## Zymomonas mobilis dnaK (Chaperone protein DnaK)

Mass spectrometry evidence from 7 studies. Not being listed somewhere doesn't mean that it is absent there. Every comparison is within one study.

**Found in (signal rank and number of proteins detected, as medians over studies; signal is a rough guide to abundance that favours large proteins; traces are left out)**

  cultured cells — #12 of 1500 (7 studies, 7 to 17)

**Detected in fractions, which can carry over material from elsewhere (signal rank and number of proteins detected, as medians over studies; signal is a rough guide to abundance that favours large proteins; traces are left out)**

  cultured cells, culture medium — #18 of 1200 (1 study)

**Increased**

  cellobiose-adapted growth vs glucose growth, in cell pellets of Zymomonas mobilis ZM4 expressing Caulobacter crescentus glycosyl hydrolase GH3: 1.6× (n=3)
  0.1 M isobutanol vs untreated minimal medium, in Zymomonas mobilis ZM4 cultures grown anaerobically: 1.6× (n=4)
  0.15 M isobutanol vs untreated minimal medium, in Zymomonas mobilis ZM4 cultures grown anaerobically: 2.4× (n=4)